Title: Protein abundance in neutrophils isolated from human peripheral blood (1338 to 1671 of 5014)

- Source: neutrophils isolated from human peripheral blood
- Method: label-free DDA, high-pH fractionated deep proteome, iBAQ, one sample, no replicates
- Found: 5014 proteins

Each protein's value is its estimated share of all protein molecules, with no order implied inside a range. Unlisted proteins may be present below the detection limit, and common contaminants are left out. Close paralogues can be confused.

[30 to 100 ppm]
symbol	accession	name
A0A096LNH5	A0A096LNH5	
A1BG	P04217	Alpha-1B-glycoprotein
ABRAXAS2	Q15018	BRISC complex subunit Abraxas 2
ADA	P00813	Adenosine deaminase
ADA2	Q9NZK5	Adenosine deaminase 2
ADAM8	P78325	Disintegrin and metalloproteinase domain-containing protein 8
ADPRS	Q9NX46	ADP-ribosylhydrolase ARH3
AGPS	O00116	Alkyldihydroxyacetonephosphate synthase, peroxisomal
AHSA1	O95433	Activator of 90 kDa heat shock protein ATPase homolog 1
AHSG	P02765	Alpha-2-HS-glycoprotein
AIFM1	O95831	Apoptosis-inducing factor 1, mitochondrial
AMPD2	Q01433	AMP deaminase 2
ANO10	Q9NW15	Anoctamin-10
AP1G1	O43747	AP-1 complex subunit gamma-1
AP2B1	P63010	AP-2 complex subunit beta
ARAP1	Q96P48	Arf-GAP with Rho-GAP domain, ANK repeat and PH domain-containing protein 1
ARF6	P62330	ADP-ribosylation factor 6
ARHGEF2	Q92974	Rho guanine nucleotide exchange factor 2
ARSA	P15289	Arylsulfatase A
ATP6AP2	O75787	Renin receptor
BACC1	F8W1H0	BPTF associated chromatin complex component 1
BRCC3	P46736	Lys-63-specific deubiquitinase BRCC36
BUB3	O43684	Mitotic checkpoint protein BUB3
CASP3	P42574	Caspase-3
CBL	P22681	E3 ubiquitin-protein ligase CBL
CBX5	P45973	Chromobox protein homolog 5
CCDC22	O60826	Coiled-coil domain-containing protein 22
CCS	O14618	Copper chaperone for superoxide dismutase
CD58	P19256	Lymphocyte function-associated antigen 3
CDIPT	O14735	CDP-diacylglycerol--inositol 3-phosphatidyltransferase
CELF2	O95319	CUGBP Elav-like family member 2
CIB1	Q99828	Calcium and integrin-binding protein 1
CISD2	Q8N5K1	CDGSH iron-sulfur domain-containing protein 2
CLEC5A	Q9NY25	C-type lectin domain family 5 member A
CNP	P09543	2',3'-cyclic-nucleotide 3'-phosphodiesterase
COMMD10	Q9Y6G5	COMM domain-containing protein 10
COMMD8	Q9NX08	COMM domain-containing protein 8
COPB2	P35606	Coatomer subunit beta'
COPS6	Q7L5N1	COP9 signalosome complex subunit 6
CRYL1	Q9Y2S2	Lambda-crystallin homolog
CSNK2A1/CSNK2A3	P68400	Casein kinase II subunit alpha
CSNK2A2	P19784	Casein kinase II subunit alpha'
CYB5R1	Q9UHQ9	NADH-cytochrome b5 reductase 1
CYTH1	Q15438	Cytohesin-1
DAPK2	Q9UIK4	Death-associated protein kinase 2
DIABLO	Q9NR28	Diablo IAP-binding mitochondrial protein
DLST	P36957	Dihydrolipoyllysine-residue succinyltransferase component of 2-oxoglutarate dehydrogenase complex, mitochondrial
DPY30	Q9C005	Protein dpy-30 homolog
DSTN	P60981	Destrin
DYNC1LI1	Q9Y6G9	Cytoplasmic dynein 1 light intermediate chain 1
EEF1E1	O43324	Eukaryotic translation elongation factor 1 epsilon-1
EIF3A	Q14152	Eukaryotic translation initiation factor 3 subunit A
EIF3K	Q9UBQ5	Eukaryotic translation initiation factor 3 subunit K
EIF4A2	Q14240	Eukaryotic initiation factor 4A-II
EIF4G2	P78344	Eukaryotic translation initiation factor 4 gamma 2
EIF4H	Q15056	Eukaryotic translation initiation factor 4H
EPX	P11678	Eosinophil peroxidase
ERLIN1	O75477	Erlin-1
EWSR1	Q01844	RNA-binding protein EWS
FBL	P22087	rRNA 2'-O-methyltransferase fibrillarin
FBP1	P09467	Fructose-1,6-bisphosphatase 1
FIS1	Q9Y3D6	Mitochondrial fission 1 protein
FKBP5	Q13451	Peptidyl-prolyl cis-trans isomerase FKBP5
GAR1	Q9NY12	H/ACA ribonucleoprotein complex subunit 1
GARS1	P41250	Glycine--tRNA ligase
GLB1	P16278	Beta-galactosidase
GOLGA7	Q7Z5G4	Golgin subfamily A member 7
GUK1	Q16774	Guanylate kinase
HBG2/HBG1	P69892	Hemoglobin subunit gamma-2
HINT2	Q9BX68	Adenosine 5'-monophosphoramidase HINT2
HSD17B4	P51659	Peroxisomal multifunctional enzyme type 2
HTATIP2	Q9BUP3	Protein HTATIP2
HYOU1	Q9Y4L1	Hypoxia up-regulated protein 1
IDE	P14735	Insulin-degrading enzyme
IGHG2	P01859	Immunoglobulin heavy constant gamma 2
IGLL5/IGLC1	B9A064	Immunoglobulin lambda-like polypeptide 5
IMMT	Q16891	MICOS complex subunit MIC60
ISOC1	Q96CN7	Isochorismatase domain-containing protein 1
ITGAX	P20702	Integrin alpha-X
KPNA4	O00629	Importin subunit alpha-3
LGALSL	Q3ZCW2	Galectin-related protein
LILRA6	A0A0G2JPR9	Leukocyte immunoglobulin like receptor A6
LIMD2	Q9BT23	LIM domain-containing protein 2
LRRC59	Q96AG4	Leucine-rich repeat-containing protein 59
LRRK2	Q5S007	Leucine-rich repeat serine/threonine-protein kinase 2
MAPKAPK2	P49137	MAP kinase-activated protein kinase 2
MAT2A	P31153	S-adenosylmethionine synthase isoform type-2
MFSD10	Q14728	Major facilitator superfamily domain-containing protein 10
MINDY1	Q8N5J2	Ubiquitin carboxyl-terminal hydrolase MINDY-1
MOB3A	Q96BX8	MOB kinase activator 3A
MOSPD2	Q8NHP6	Motile sperm domain-containing protein 2
NARS1	O43776	Asparagine--tRNA ligase, cytoplasmic
NBEAL2	Q6ZNJ1	Neurobeachin-like protein 2
NDUFA8	P51970	NADH dehydrogenase [ubiquinone] 1 alpha subcomplex subunit 8
NDUFB4	O95168	NADH dehydrogenase [ubiquinone] 1 beta subcomplex subunit 4
NDUFV2	P19404	NADH dehydrogenase [ubiquinone] flavoprotein 2, mitochondrial
NOP56	O00567	Nucleolar protein 56
NOP58	Q9Y2X3	Nucleolar protein 58
PCYOX1	Q9UHG3	Prenylcysteine oxidase 1
PFKFB2	O60825	6-phosphofructo-2-kinase/fructose-2,6-bisphosphatase 2
PITHD1	Q9GZP4	PITH domain-containing protein 1
PITPNB	P48739	Phosphatidylinositol transfer protein beta isoform
PLCG1	P19174	1-phosphatidylinositol 4,5-bisphosphate phosphodiesterase gamma-1
PMM2	O15305	Phosphomannomutase 2
POR	P16435	NADPH--cytochrome P450 reductase
PPA2	Q9H2U2	Inorganic pyrophosphatase 2, mitochondrial
PPID	Q08752	Peptidyl-prolyl cis-trans isomerase D
PREX1	Q8TCU6	Phosphatidylinositol 3,4,5-trisphosphate-dependent Rac exchanger 1 protein
PRKCB	P05771	Protein kinase C beta type
PRPS2	P11908	Ribose-phosphate pyrophosphokinase 2
PSMB6	P28072	Proteasome subunit beta type-6
PSMD8	P48556	26S proteasome non-ATPase regulatory subunit 8
PTBP3	O95758	Polypyrimidine tract-binding protein 3
PTK2B	Q14289	Protein-tyrosine kinase 2-beta
PTPN11	Q06124	Tyrosine-protein phosphatase non-receptor type 11
PTPN12	Q05209	Tyrosine-protein phosphatase non-receptor type 12
PTPRE	P23469	Receptor-type tyrosine-protein phosphatase epsilon
RABIF	P47224	Guanine nucleotide exchange factor MSS4
RASSF5	Q8WWW0	Ras association domain-containing protein 5
RBM12	Q9NTZ6	RNA-binding protein 12
RELA	Q04206	Transcription factor p65
RHEB	Q15382	GTP-binding protein Rheb
RPA1	P27694	Replication protein A 70 kDa DNA-binding subunit
RPL11	P62913	Large ribosomal subunit protein uL5
RPL30	P62888	Large ribosomal subunit protein eL30
RPS6KA1	Q15418	Ribosomal protein S6 kinase alpha-1
SAE1	Q9UBE0	SUMO-activating enzyme subunit 1
SDHA	P31040	Succinate dehydrogenase [ubiquinone] flavoprotein subunit, mitochondrial
SEC23A	Q15436	Protein transport protein Sec23A
SEC61A1	P61619	Protein transport protein Sec61 subunit alpha isoform 1
SERBP1	Q8NC51	SERPINE1 mRNA-binding protein 1
SF3B3	Q15393	Splicing factor 3B subunit 3
SFXN1	Q9H9B4	Sideroflexin-1
SGTA	O43765	Small glutamine-rich tetratricopeptide repeat-containing protein alpha
SIPA1	Q96FS4	Signal-induced proliferation-associated protein 1
SIRPB1	O00241	Signal-regulatory protein beta-1
SLC2A1	P11166	Solute carrier family 2, facilitated glucose transporter member 1
SMS	P52788	Spermine synthase
SNX18	Q96RF0	Sorting nexin-18
SP3	Q02447	Transcription factor Sp3
SPTA1	P02549	Spectrin alpha chain, erythrocytic 1
SRC	P12931	Proto-oncogene tyrosine-protein kinase Src
SRRT	Q9BXP5	Serrate RNA effector molecule homolog
STAT1	P42224	Signal transducer and activator of transcription 1-alpha/beta
STEAP4	Q687X5	Metalloreductase STEAP4
STK17B	O94768	Serine/threonine-protein kinase 17B
SUCLG2	Q96I99	Succinate--CoA ligase [GDP-forming] subunit beta, mitochondrial
SUGT1	Q9Y2Z0	Protein SGT1 homolog
SYNE1	Q8NF91	Nesprin-1
SYTL1	Q8IYJ3	Synaptotagmin-like protein 1
TAPBP	O15533	Tapasin
TCEAL3	Q969E4	Transcription elongation factor A protein-like 3
TMEM33	P57088	Transmembrane protein 33
TMPO	P42166	Lamina-associated polypeptide 2, isoform alpha
TNFSF13/TNFSF12	O75888	Tumor necrosis factor ligand superfamily member 13
TOP1	P11387	DNA topoisomerase 1
TOR1A	O14656	Torsin-1A
TPP2	P29144	Tripeptidyl-peptidase 2
TRIM25	Q14258	E3 ubiquitin/ISG15 ligase TRIM25
TST	Q16762	Thiosulfate sulfurtransferase
UBA3	Q8TBC4	NEDD8-activating enzyme E1 catalytic subunit
UBE2K	P61086	Ubiquitin-conjugating enzyme E2 K
UBE2V1	Q13404	Ubiquitin-conjugating enzyme E2 variant 1
UFM1	P61960	Ubiquitin-fold modifier 1
UQCRB	P14927	Cytochrome b-c1 complex subunit 7
UQCRQ	O14949	Cytochrome b-c1 complex subunit 8
USP7	Q93009	Ubiquitin carboxyl-terminal hydrolase 7
VAPB	O95292	Vesicle-associated membrane protein-associated protein B/C
VPS28	Q9UK41	Vacuolar protein sorting-associated protein 28 homolog
VSTM1	Q6UX27	V-set and transmembrane domain-containing protein 1
VTA1	Q9NP79	Vacuolar protein sorting-associated protein VTA1 homolog

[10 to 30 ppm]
gene_name	accession	description
ABHD10	Q9NUJ1	Palmitoyl-protein thioesterase ABHD10, mitochondrial
ACTR10	Q9NZ32	Actin-related protein 10
ADAM10	O14672	Disintegrin and metalloproteinase domain-containing protein 10
ANTXR2	P58335	Anthrax toxin receptor 2
API5	Q9BZZ5	Apoptosis inhibitor 5
APOA4	P06727	Apolipoprotein A-IV
ARFIP1	P53367	Arfaptin-1
ARHGAP15	Q53QZ3	Rho GTPase-activating protein 15
ARL1	P40616	ADP-ribosylation factor-like protein 1
ARMT1	Q9H993	Damage-control phosphatase ARMT1
ARRB1	P49407	Beta-arrestin-1
BLMH	Q13867	Bleomycin hydrolase
BLOC1S2	Q6QNY1	Biogenesis of lysosome-related organelles complex 1 subunit 2
BPNT1	O95861	3'(2'),5'-bisphosphate nucleotidase 1
CAMKK2	Q96RR4	Calcium/calmodulin-dependent protein kinase kinase 2
CASP10	Q92851	Caspase-10
CD101	Q93033	Immunoglobulin superfamily member 2
CD33	P20138	Myeloid cell surface antigen CD33
CD46	P15529	Membrane cofactor protein
CHCHD3	Q9NX63	MICOS complex subunit MIC19
CHMP4A	Q9BY43	Charged multivesicular body protein 4a
CLEC12A	Q5QGZ9	C-type lectin domain family 12 member A
CLU	P10909	Clusterin
COMMD2	Q86X83	COMM domain-containing protein 2
COMMD4	Q9H0A8	COMM domain-containing protein 4
COPS5	Q92905	COP9 signalosome complex subunit 5
CORO1B	Q9BR76	Coronin-1B
CPSF6	Q16630	Cleavage and polyadenylation specificity factor subunit 6
CRACR2A	Q9BSW2	EF-hand calcium-binding domain-containing protein 4B
CYBRD1	Q53TN4	Plasma membrane ascorbate-dependent reductase CYBRD1
DCTN3	O75935	Dynactin subunit 3
DERA	Q9Y315	Deoxyribose-phosphate aldolase
DGKA	P23743	Diacylglycerol kinase alpha
DNAJB1	P25685	DnaJ homolog subfamily B member 1
DPP7	Q9UHL4	Dipeptidyl peptidase 2
DTYMK	P23919	Thymidylate kinase
DYNLL1	P63167	Dynein light chain 1, cytoplasmic
EIF2AK2	P19525	Interferon-induced, double-stranded RNA-activated protein kinase
EIF3C/EIF3CL	Q99613	Eukaryotic translation initiation factor 3 subunit C
EIF3D	O15371	Eukaryotic translation initiation factor 3 subunit D
EIF3H	O15372	Eukaryotic translation initiation factor 3 subunit H
EIF5	P55010	Eukaryotic translation initiation factor 5
ELN	P15502	Elastin
EML4	Q9HC35	Echinoderm microtubule-associated protein-like 4
ENPP4	Q9Y6X5	Bis(5'-adenosyl)-triphosphatase ENPP4
EPRS1	P07814	Bifunctional glutamate/proline--tRNA ligase
ESYT1	Q9BSJ8	Extended synaptotagmin-1
FADD	Q13158	FAS-associated death domain protein
FGFR1OP2	Q9NVK5	FGFR1 oncogene partner 2
FLYWCH2	Q96CP2	FLYWCH family member 2
G3BP1	Q13283	Ras GTPase-activating protein-binding protein 1
GAA	P10253	Lysosomal alpha-glucosidase
GAPT	Q8N292	Protein GAPT
GIT2	Q14161	ARF GTPase-activating protein GIT2
GMPS	P49915	GMP synthase [glutamine-hydrolyzing]
GON7	Q9BXV9	EKC/KEOPS complex subunit GON7
GPS1	Q13098	COP9 signalosome complex subunit 1
H6PD	O95479	GDH/6PGL endoplasmic bifunctional protein
HGS	O14964	Hepatocyte growth factor-regulated tyrosine kinase substrate
IL1RN	P18510	Interleukin-1 receptor antagonist protein
ISG20	Q96AZ6	Interferon-stimulated gene 20 kDa protein
ITGAL	P20701	Integrin alpha-L
KPNA1	P52294	Importin subunit alpha-5
LAIR1	Q6GTX8	Leukocyte-associated immunoglobulin-like receptor 1
LANCL1	O43813	Glutathione S-transferase LANCL1
LRMDA	Q9H2I8	Leucine-rich melanocyte differentiation-associated protein
LRRC57	Q8N9N7	Leucine-rich repeat-containing protein 57
LRRFIP2	Q9Y608	Leucine-rich repeat flightless-interacting protein 2
MAP1S	Q66K74	Microtubule-associated protein 1S
MAT2B	Q9NZL9	Methionine adenosyltransferase 2 subunit beta
MAX	P61244	Protein max
MCFD2	Q8NI22	Multiple coagulation factor deficiency protein 2
MGST1	P10620	Microsomal glutathione S-transferase 1
MLEC	Q14165	Malectin
MT-CYB	P00156	Cytochrome b
NAE1	Q13564	NEDD8-activating enzyme E1 regulatory subunit
NEK9	Q8TD19	Serine/threonine-protein kinase Nek9
NFKB1	P19838	Nuclear factor NF-kappa-B p105 subunit
NIF3L1	Q9GZT8	NIF3-like protein 1
NMT1	P30419	Glycylpeptide N-tetradecanoyltransferase 1
NUDCD2	Q8WVJ2	NudC domain-containing protein 2
OGFR	Q9NZT2	Opioid growth factor receptor
OGFRL1	Q5TC84	Opioid growth factor receptor-like protein 1
PBDC1	Q9BVG4	Protein PBDC1
PDCD5	O14737	Programmed cell death protein 5
PEX11B	O96011	Peroxisomal membrane protein 11B
PHF5A	Q7RTV0	PHD finger-like domain-containing protein 5A
PIP4P2	Q8N4L2	Type 2 phosphatidylinositol 4,5-bisphosphate 4-phosphatase
PKN1	Q16512	Serine/threonine-protein kinase N1
PLS3	P13797	Plastin-3
PLXNC1	O60486	Plexin-C1
PNPO	Q9NVS9	Pyridoxine-5'-phosphate oxidase
POLR2I	P36954	DNA-directed RNA polymerase II subunit RPB9
POLR2J/POLR2J2/POLR2J3	P52435	DNA-directed RNA polymerase II subunit RPB11-a
PPIL1	Q9Y3C6	Peptidyl-prolyl cis-trans isomerase-like 1
PPP1R2/PPP1R2B	P41236	Protein phosphatase inhibitor 2
PPP1R9B	Q96SB3	Neurabin-2
PPP4R1	Q8TF05	Serine/threonine-protein phosphatase 4 regulatory subunit 1
PRKAB1	Q9Y478	5'-AMP-activated protein kinase subunit beta-1
PRKACA	P17612	cAMP-dependent protein kinase catalytic subunit alpha
PSMD12	O00232	26S proteasome non-ATPase regulatory subunit 12
PSMD4	P55036	26S proteasome non-ATPase regulatory subunit 4
PSME3	P61289	Proteasome activator complex subunit 3
PSPC1	Q8WXF1	Paraspeckle component 1
PURA	Q00577	Transcriptional activator protein Pur-alpha
QDPR	P09417	Dihydropteridine reductase
RAB27B	O00194	Ras-related protein Rab-27B
RAB5A	P20339	Ras-related protein Rab-5A
RAB9A	P51151	Ras-related protein Rab-9A
RABL6	Q3YEC7	Rab-like protein 6
RCC2	Q9P258	Protein RCC2
RIPOR2	Q9Y4F9	Rho family-interacting cell polarization regulator 2
RNASEH2B	Q5TBB1	Ribonuclease H2 subunit B
RPIA	P49247	Ribose-5-phosphate isomerase
SCCPDH	Q8NBX0	Saccharopine dehydrogenase-like oxidoreductase
SDHB	P21912	Succinate dehydrogenase [ubiquinone] iron-sulfur subunit, mitochondrial
SEC13	P55735	Protein SEC13 homolog
SF3A2	Q15428	Splicing factor 3A subunit 2
SF3B6	Q9Y3B4	Splicing factor 3B subunit 6
SH3GL1	Q99961	Endophilin-A2
SKIC8	Q9GZS3	Superkiller complex protein 8
SLAMF1	Q13291	Signaling lymphocytic activation molecule
SLC15A4	Q8N697	Solute carrier family 15 member 4
SLC25A11	Q02978	Mitochondrial 2-oxoglutarate/malate carrier protein
SNRNP200	O75643	U5 small nuclear ribonucleoprotein 200 kDa helicase
SNX2	O60749	Sorting nexin-2
SORD	Q00796	Sorbitol dehydrogenase
SPCS1	Q9Y6A9	Signal peptidase complex subunit 1
SPTB	P11277	Spectrin beta chain, erythrocytic
SRSF11	Q05519	Serine/arginine-rich splicing factor 11
SRSF6	Q13247	Serine/arginine-rich splicing factor 6
STAT6	P42226	Signal transducer and activator of transcription 6
STK38	Q15208	Serine/threonine-protein kinase 38
STX11	O75558	Syntaxin-11
STXBP3	O00186	Syntaxin-binding protein 3
STYX	Q8WUJ0	Serine/threonine/tyrosine-interacting protein
SWAP70	Q9UH65	Switch-associated protein 70
TAOK3	Q9H2K8	Serine/threonine-protein kinase TAO3
TARDBP	Q13148	TAR DNA-binding protein 43
TBC1D10C	Q8IV04	Carabin
TESC	Q96BS2	Calcineurin B homologous protein 3
TGOLN2	O43493	Trans-Golgi network integral membrane protein 2
TIMM13	Q9Y5L4	Mitochondrial import inner membrane translocase subunit Tim13
TM9SF2	Q99805	Transmembrane 9 superfamily member 2
TNFAIP8L2	Q6P589	Tumor necrosis factor alpha-induced protein 8-like protein 2
TPR	P12270	Nucleoprotein TPR
TRA2B	P62995	Transformer-2 protein homolog beta
TUBG1/TUBG2	P23258	Tubulin gamma-1 chain
UBA2	Q9UBT2	SUMO-activating enzyme subunit 2
UBA7	P41226	Ubiquitin-like modifier-activating enzyme 7
UBQLN1	Q9UMX0	Ubiquilin-1
UBXN1	Q04323	UBX domain-containing protein 1
UCHL5	Q9Y5K5	Ubiquitin carboxyl-terminal hydrolase isozyme L5
UMAD1	C9J7I0	UBAP1-MVB12-associated (UMA)-domain containing protein 1
USP15	Q9Y4E8	Ubiquitin carboxyl-terminal hydrolase 15
VARS1	P26640	Valine--tRNA ligase
VKORC1L1	Q8N0U8	Vitamin K epoxide reductase complex subunit 1-like protein 1
VPS16	Q9H269	Vacuolar protein sorting-associated protein 16 homolog
VPS26C	O14972	Vacuolar protein sorting-associated protein 26C
VPS33A	Q96AX1	Vacuolar protein sorting-associated protein 33A
VPS37B	Q9H9H4	Vacuolar protein sorting-associated protein 37B
VTI1B	Q9UEU0	Vesicle transport through interaction with t-SNAREs homolog 1B
ZNF207	O43670	BUB3-interacting and GLEBS motif-containing protein ZNF207